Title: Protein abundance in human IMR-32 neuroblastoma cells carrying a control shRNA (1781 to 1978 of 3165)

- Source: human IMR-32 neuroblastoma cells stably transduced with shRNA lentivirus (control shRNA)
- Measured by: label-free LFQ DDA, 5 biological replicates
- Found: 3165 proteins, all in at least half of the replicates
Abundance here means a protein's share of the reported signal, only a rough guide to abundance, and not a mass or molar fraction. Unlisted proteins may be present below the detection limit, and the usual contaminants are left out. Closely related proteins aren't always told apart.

- SLC1A5 – Neutral amino acid transporter B(0) [Q15758] — 83 ppm
- NUP214 – Nuclear pore complex protein Nup214 [P35658] — 83 ppm
- TIMM9 – Mitochondrial import inner membrane translocase subunit Tim9 [Q9Y5J7] — 83 ppm
- THOP1 – Thimet oligopeptidase [P52888] — 83 ppm
- RRP7A – Ribosomal RNA-processing protein 7 homolog A [Q9Y3A4] — 83 ppm, found in 4 of 5
- EHMT1 – Histone-lysine N-methyltransferase EHMT1 [Q9H9B1] — 83 ppm
- GNA11 – Guanine nucleotide-binding protein subunit alpha-11 [P29992] — 83 ppm, found in 4 of 5
- RFC4 – Replication factor C subunit 4 [P35249] — 83 ppm
- RTF1 – RNA polymerase-associated protein RTF1 homolog [Q92541] — 83 ppm
- MRPL16 – Large ribosomal subunit protein uL16m [Q9NX20] — 83 ppm
- SLC25A4 – ADP/ATP translocase 1 [P12235] — 83 ppm
- IDI1 – Isopentenyl-diphosphate Delta-isomerase 1 [Q13907] — 83 ppm
- CYRIB – CYFIP-related Rac1 interactor B [Q9NUQ9] — 82 ppm
- TOR1AIP1 – Torsin-1A-interacting protein 1 [Q5JTV8] — 82 ppm
- PFDN4 – Prefoldin subunit 4 [Q9NQP4] — 82 ppm
- KRR1 – KRR1 small subunit processome component homolog [Q13601] — 82 ppm
- DCPS – m7GpppX diphosphatase [Q96C86] — 82 ppm
- WDR43 – WD repeat-containing protein 43 [Q15061] — 82 ppm, found in 4 of 5
- MAD1L1 – Mitotic spindle assembly checkpoint protein MAD1 [Q9Y6D9] — 82 ppm, found in 3 of 5
- CPT2 – Carnitine O-palmitoyltransferase 2, mitochondrial [P23786] — 82 ppm
- IGFBPL1 – Insulin-like growth factor-binding protein-like 1 [Q8WX77] — 82 ppm
- HDGFL3 – Hepatoma-derived growth factor-related protein 3 [Q9Y3E1] — 82 ppm, found in 4 of 5
- GGH – Gamma-glutamyl hydrolase [Q92820] — 82 ppm
- DTD1 – D-aminoacyl-tRNA deacylase 1 [Q8TEA8] — 82 ppm
- PRAF2 – PRA1 family protein 2 [O60831] — 82 ppm
- MYO9B – Unconventional myosin-IXb [Q13459] — 82 ppm, found in 3 of 5
- PNPO – Pyridoxine-5'-phosphate oxidase [Q9NVS9] — 82 ppm
- SBDS – Ribosome maturation protein SBDS [Q9Y3A5] — 82 ppm
- NUP50 – Nuclear pore complex protein Nup50 [Q9UKX7] — 81 ppm
- NRBP1 – Nuclear receptor-binding protein [Q9UHY1] — 81 ppm
- BCKDHB – 2-oxoisovalerate dehydrogenase subunit beta, mitochondrial [P21953] — 81 ppm, found in 4 of 5
- PITPNA – Phosphatidylinositol transfer protein alpha isoform [Q00169] — 81 ppm
- ZNF638 – Zinc finger protein 638 [Q14966] — 81 ppm
- AGFG1 – Arf-GAP domain and FG repeat-containing protein 1 [P52594] — 81 ppm
- QRICH1 – Transcriptional regulator QRICH1 [Q2TAL8] — 81 ppm
- PLCB4 – 1-phosphatidylinositol 4,5-bisphosphate phosphodiesterase [A0A7P0MRI8] — 81 ppm, found in 4 of 5
- UCHL3 – Ubiquitin carboxyl-terminal hydrolase isozyme L3 [P15374] — 81 ppm
- GIGYF2 – GRB10-interacting GYF protein 2 [Q6Y7W6] — 81 ppm
- BCKDHA – 2-oxoisovalerate dehydrogenase subunit alpha, mitochondrial [P12694] — 81 ppm
- MRPS30 – Large ribosomal subunit protein mL65 [Q9NP92] — 81 ppm
- TBCE – Tubulin-specific chaperone E [Q15813] — 81 ppm
- PPP2R5E – Serine/threonine-protein phosphatase 2A 56 kDa regulatory subunit epsilon isoform [Q16537] — 81 ppm
- PPP6C – Serine/threonine-protein phosphatase 6 catalytic subunit [O00743] — 81 ppm
- DENR – Density-regulated protein [O43583] — 81 ppm
- NTMT1 – N-terminal Xaa-Pro-Lys N-methyltransferase 1 [Q9BV86] — 81 ppm
- AIP – AH receptor-interacting protein [O00170] — 81 ppm
- RAD50 – DNA repair protein RAD50 [Q92878] — 81 ppm
- ANKFY1 – Rabankyrin-5 [Q9P2R3] — 80 ppm
- PPP1R8 – Nuclear inhibitor of protein phosphatase 1 [Q12972] — 80 ppm
- YME1L1 – ATP-dependent zinc metalloprotease YME1L1 [Q96TA2] — 80 ppm
- MRPL53 – Large ribosomal subunit protein mL53 [Q96EL3] — 80 ppm
- POLR2H – DNA-directed RNA polymerases I, II, and III subunit RPABC3 [P52434] — 80 ppm, found in 4 of 5
- ARL6IP5 – PRA1 family protein 3 [O75915] — 80 ppm
- SAFB2 – Scaffold attachment factor B2 [Q14151] — 80 ppm, found in 4 of 5
- NDUFA8 – NADH dehydrogenase [ubiquinone] 1 alpha subcomplex subunit 8 [P51970] — 80 ppm
- GSK3B – Glycogen synthase kinase-3 beta [P49841] — 80 ppm
- VPS36 – Vacuolar protein-sorting-associated protein 36 [Q86VN1] — 80 ppm, found in 4 of 5
- QARS1 – Glutamine--tRNA ligase [P47897] — 80 ppm
- AP3B2 – AP-3 complex subunit beta-2 [Q13367] — 80 ppm
- TACC3 – Transforming acidic coiled-coil-containing protein 3 [Q9Y6A5] — 80 ppm
- UBFD1 – Ubiquitin domain-containing protein UBFD1 [O14562] — 80 ppm
- PRRC2C – Protein PRRC2C [Q9Y520] — 80 ppm
- CDK4 – Cyclin-dependent kinase 4 [P11802] — 80 ppm
- AMPH – Amphiphysin [P49418] — 80 ppm, found in 4 of 5
- CLN6 – Ceroid-lipofuscinosis neuronal protein 6 [Q9NWW5] — 79 ppm
- FXYD6 – FXYD domain-containing ion transport regulator 6 [Q9H0Q3] — 79 ppm, found in 4 of 5
- GSTO1 – Glutathione S-transferase omega-1 [P78417] — 79 ppm
- CLPX – ATP-dependent clpX-like chaperone, mitochondrial [O76031] — 79 ppm
- TWF1 – Twinfilin-1 [Q12792] — 79 ppm
- MRPL9 – Large ribosomal subunit protein bL9m [Q9BYD2] — 79 ppm
- NXN – Nucleoredoxin [Q6DKJ4] — 79 ppm
- SH3GL1 – Endophilin-A2 [Q99961] — 79 ppm
- POLR1C – DNA-directed RNA polymerases I and III subunit RPAC1 [O15160] — 79 ppm
- PSME2 – Proteasome activator complex subunit 2 [Q9UL46] — 79 ppm, found in 4 of 5
- ZMYM4 – Zinc finger MYM-type protein 4 [Q5VZL5] — 79 ppm, found in 3 of 5
- LIMCH1 – LIM and calponin homology domains 1 [G5EA03] — 79 ppm
- EIF2B2 – Translation initiation factor eIF2B subunit beta [P49770] — 79 ppm, found in 4 of 5
- ATAD1 – Outer mitochondrial transmembrane helix translocase [Q8NBU5] — 78 ppm
- CXADR – Coxsackievirus and adenovirus receptor [P78310] — 78 ppm
- COPS5 – COP9 signalosome complex subunit 5 [Q92905] — 78 ppm
- CENPF – Centromere protein F [P49454] — 78 ppm, found in 3 of 5
- COA3 – Cytochrome c oxidase assembly factor 3 homolog, mitochondrial [Q9Y2R0] — 78 ppm, found in 4 of 5
- FKBP10 – Peptidyl-prolyl cis-trans isomerase FKBP10 [Q96AY3] — 78 ppm
- RUFY3 – Protein RUFY3 [Q7L099] — 78 ppm
- CEBPZ – CCAAT/enhancer-binding protein zeta [Q03701] — 78 ppm
- CIAO1 – Probable cytosolic iron-sulfur protein assembly protein CIAO1 [O76071] — 78 ppm
- PARP8 – Protein mono-ADP-ribosyltransferase PARP8 [Q8N3A8] — 78 ppm, found in 4 of 5
- NUDCD1 – NudC domain-containing protein 1 [Q96RS6] — 78 ppm
- DIS3 – Exosome complex exonuclease RRP44 [Q9Y2L1] — 78 ppm
- ACSL1 – Long-chain-fatty-acid--CoA ligase 1 [P33121] — 78 ppm
- LAMTOR3 – Ragulator complex protein LAMTOR3 [Q9UHA4] — 78 ppm
- HSBP1 – Heat shock factor-binding protein 1 [O75506] — 78 ppm
- MPHOSPH10 – U3 small nucleolar ribonucleoprotein protein MPP10 [O00566] — 77 ppm
- RBX1 – E3 ubiquitin-protein ligase RBX1 [P62877] — 77 ppm, found in 4 of 5
- NFIB – Nuclear factor 1 B-type [O00712] — 77 ppm
- EDC3 – Enhancer of mRNA-decapping protein 3 [Q96F86] — 77 ppm
- NDUFB3 – NADH dehydrogenase [ubiquinone] 1 beta subcomplex subunit 3 [O43676] — 77 ppm
- MRPL39 – Large ribosomal subunit protein mL39 [Q9NYK5] — 77 ppm
- MRPL44 – Large ribosomal subunit protein mL44 [Q9H9J2] — 77 ppm
- NAA50 – N-alpha-acetyltransferase 50 [Q9GZZ1] — 77 ppm
- CRNKL1 – Crooked neck-like protein 1 [Q9BZJ0] — 77 ppm, found in 4 of 5
- LARP7 – La-related protein 7 [Q4G0J3] — 77 ppm
- CNOT10 – CCR4-NOT transcription complex subunit 10 [Q9H9A5] — 77 ppm, found in 3 of 5
- CUL1 – Cullin-1 [Q13616] — 77 ppm
- APP – Amyloid-beta precursor protein [P05067] — 77 ppm
- PRMT3 – Protein arginine N-methyltransferase 3 [O60678] — 77 ppm, found in 4 of 5
- PRKACA – cAMP-dependent protein kinase catalytic subunit alpha [P17612] — 77 ppm
- SYMPK – Symplekin [Q92797] — 77 ppm
- CHMP5 – Charged multivesicular body protein 5 [Q9NZZ3] — 77 ppm
- LRRC63 – Leucine-rich repeat-containing protein 63 [Q05C16] — 77 ppm, found in 3 of 5
- SRPRA – Signal recognition particle receptor subunit alpha [P08240] — 76 ppm
- SYNE2 – Nesprin-2 [Q8WXH0] — 76 ppm, found in 3 of 5
- ACADVL – Very long-chain specific acyl-CoA dehydrogenase, mitochondrial [P49748] — 76 ppm
- RCC1L – RCC1-like G exchanging factor-like protein [Q96I51] — 76 ppm, found in 4 of 5
- RHOT1 – Mitochondrial Rho GTPase 1 [Q8IXI2] — 76 ppm, found in 4 of 5
- ANAPC7 – Anaphase-promoting complex subunit 7 [Q9UJX3] — 76 ppm
- HSPE1-MOB4 – 10 kDa heat shock protein, mitochondrial [S4R3N1] — 76 ppm, found in 4 of 5
- CPSF3 – Cleavage and polyadenylation specificity factor subunit 3 [Q9UKF6] — 76 ppm
- PCF11 – Pre-mRNA cleavage complex 2 protein Pcf11 [E9PQ01] — 76 ppm, found in 3 of 5
- VAMP7 – Vesicle-associated membrane protein 7 [P51809] — 76 ppm, found in 4 of 5
- QTRT1 – Queuine tRNA-ribosyltransferase catalytic subunit 1 [Q9BXR0] — 76 ppm, found in 4 of 5
- ERGIC1 – Endoplasmic reticulum-Golgi intermediate compartment protein 1 [Q969X5] — 76 ppm
- BOP1 – Ribosome biogenesis protein BOP1 [Q14137] — 76 ppm
- CLPP – ATP-dependent Clp protease proteolytic subunit, mitochondrial [Q16740] — 76 ppm, found in 4 of 5
- KIF20B – Kinesin-like protein KIF20B [Q96Q89] — 76 ppm
- UROD – Uroporphyrinogen decarboxylase [P06132] — 76 ppm
- TRMT10C – tRNA methyltransferase 10 homolog C [Q7L0Y3] — 75 ppm
- CLASP2 – CLIP-associating protein 1 [A0A804HJG7] — 75 ppm
- SS18 – Protein SSXT [Q15532] — 75 ppm
- GTF3C1 – General transcription factor 3C polypeptide 1 [Q12789] — 75 ppm
- HBS1L – HBS1-like protein [Q9Y450] — 75 ppm
- NOVA2 – RNA-binding protein Nova-2 [Q9UNW9] — 75 ppm
- MCCC2 – Methylcrotonoyl-CoA carboxylase beta chain, mitochondrial [Q9HCC0] — 75 ppm
- MRPS7 – Small ribosomal subunit protein uS7m [Q9Y2R9] — 75 ppm
- NCLN – BOS complex subunit NCLN [Q969V3] — 75 ppm
- HPF1 – Histone PARylation factor 1 [Q9NWY4] — 75 ppm
- HP1BP3 – Heterochromatin protein 1-binding protein 3 [Q5SSJ5] — 75 ppm
- EPB41L2 – Band 4.1-like protein 2 [O43491] — 75 ppm
- CAMKV – CaM kinase-like vesicle-associated protein [Q8NCB2] — 75 ppm
- IFIT5 – Interferon-induced protein with tetratricopeptide repeats 5 [Q13325] — 74 ppm
- DIDO1 – Death-inducer obliterator 1 [Q9BTC0] — 74 ppm
- DDRGK1 – DDRGK domain-containing protein 1 [Q96HY6] — 74 ppm
- RRP12 – RRP12-like protein [Q5JTH9] — 74 ppm
- HAGH – Hydroxyacylglutathione hydrolase, mitochondrial [Q16775] — 74 ppm
- HMCN2 – Hemicentin-2 [Q8NDA2] — 74 ppm
- POLE3 – DNA polymerase epsilon subunit 3 [Q9NRF9] — 74 ppm, found in 3 of 5
- DOCK7 – Dedicator of cytokinesis protein 7 [Q96N67] — 74 ppm, found in 4 of 5
- TLE3 – Transducin-like enhancer protein 3 [Q04726] — 74 ppm, found in 4 of 5
- PYCR2 – Pyrroline-5-carboxylate reductase 2 [Q96C36] — 74 ppm
- LIN7A – Protein lin-7 homolog A [O14910] — 74 ppm
- IK – Protein Red [Q13123] — 74 ppm
- MRPL19 – Large ribosomal subunit protein bL19m [P49406] — 74 ppm
- AFAP1 – Actin filament-associated protein 1 [Q8N556] — 74 ppm
- ACAD9 – Complex I assembly factor ACAD9, mitochondrial [Q9H845] — 74 ppm, found in 4 of 5
- CNTFR – Ciliary neurotrophic factor receptor subunit alpha [P26992] — 73 ppm
- EIF2B3 – Translation initiation factor eIF2B subunit gamma [Q9NR50] — 73 ppm
- ADPGK – ADP-dependent glucokinase [Q9BRR6] — 73 ppm
- RPL7L1 – Ribosomal protein uL30-like [Q6DKI1] — 73 ppm
- MRPL27 – Large ribosomal subunit protein bL27m [Q9P0M9] — 73 ppm
- MED14 – Mediator of RNA polymerase II transcription subunit 14 [O60244] — 73 ppm, found in 4 of 5
- PICALM – Phosphatidylinositol-binding clathrin assembly protein [Q13492] — 73 ppm, found in 4 of 5
- PDCD4 – Programmed cell death protein 4 [Q53EL6] — 73 ppm, found in 4 of 5
- LYAR – Cell growth-regulating nucleolar protein [Q9NX58] — 73 ppm
- MAP4K4 – Mitogen-activated protein kinase kinase kinase kinase 4 [O95819] — 73 ppm
- RANBP3 – Ran-binding protein 3 [Q9H6Z4] — 73 ppm
- MTCL3 – Microtubule cross-linking factor 3 [Q5TF21] — 73 ppm
- MARCHF5 – E3 ubiquitin-protein ligase MARCHF5 [Q9NX47] — 73 ppm, found in 4 of 5
- NDUFB8 – NADH dehydrogenase [ubiquinone] 1 beta subcomplex subunit 8, mitochondrial [O95169] — 73 ppm
- PAK1IP1 – p21-activated protein kinase-interacting protein 1 [Q9NWT1] — 72 ppm
- PITRM1 – Presequence protease, mitochondrial [Q5JRX3] — 72 ppm
- SEC23IP – SEC23-interacting protein [Q9Y6Y8] — 72 ppm
- DHTKD1 – 2-oxoadipate dehydrogenase complex component E1 [Q96HY7] — 72 ppm, found in 4 of 5
- EXOSC3 – Exosome complex component RRP40 [Q9NQT5] — 72 ppm
- METTL1 – tRNA (guanine-N(7)-)-methyltransferase [Q9UBP6] — 72 ppm, found in 4 of 5
- NUP85 – Nuclear pore complex protein Nup85 [Q9BW27] — 72 ppm
- ISOC2 – Isochorismatase domain-containing protein 2 [Q96AB3] — 72 ppm, found in 4 of 5
- CD2BP2 – CD2 antigen cytoplasmic tail-binding protein 2 [O95400] — 72 ppm
- PCLAF – PCNA-associated factor [Q15004] — 72 ppm
- MMUT – Methylmalonyl-CoA mutase, mitochondrial [P22033] — 72 ppm
- CAPZA2 – F-actin-capping protein subunit alpha-2 [P47755] — 71 ppm
- SEPTIN3 – Neuronal-specific septin-3 [Q9UH03] — 71 ppm
- CTSB – Cathepsin B [P07858] — 71 ppm
- NUP133 – Nuclear pore complex protein Nup133 [Q8WUM0] — 71 ppm, found in 4 of 5
- GAK – Cyclin-G-associated kinase [O14976] — 71 ppm, found in 4 of 5
- SEC24D – Protein transport protein Sec24D [O94855] — 71 ppm
- GTF3C3 – General transcription factor 3C polypeptide 3 [Q9Y5Q9] — 71 ppm, found in 3 of 5
- ABHD10 – Palmitoyl-protein thioesterase ABHD10, mitochondrial [Q9NUJ1] — 71 ppm
- MRPL21 – Large ribosomal subunit protein bL21m [Q7Z2W9] — 71 ppm
- PKIB – cAMP-dependent protein kinase inhibitor beta [Q9C010] — 71 ppm, found in 4 of 5
- ARID1B – AT-rich interactive domain-containing protein 1B [A0A3F2YNW7] — 71 ppm
- ELP1 – Elongator complex protein 1 [O95163] — 71 ppm
- GADD45GIP1 – Large ribosomal subunit protein mL64 [Q8TAE8] — 71 ppm
- DNM2 – Dynamin-2 [P50570] — 71 ppm
- NCS1 – Neuronal calcium sensor 1 [P62166] — 70 ppm, found in 4 of 5
- DCTN4 – Dynactin subunit 4 [Q9UJW0] — 70 ppm
- ATP6V1H – V-type proton ATPase subunit H [Q9UI12] — 70 ppm, found in 4 of 5
- ACTL6B – Actin-like protein 6B [O94805] — 70 ppm
- SMAP1 – Stromal membrane-associated protein 1 [Q8IYB5] — 70 ppm, found in 4 of 5